ANXA3 Annexin in Oryctolagus cuniculus

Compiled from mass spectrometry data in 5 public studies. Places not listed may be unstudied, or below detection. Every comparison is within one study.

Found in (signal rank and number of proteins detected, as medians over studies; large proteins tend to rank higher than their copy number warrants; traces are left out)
• heart left ventricle — #520 of 4300 (1 study)
• seminal plasma — #270 of 460 (1 study)
• liver — #520 of 800 (3 studies, 510 to 790)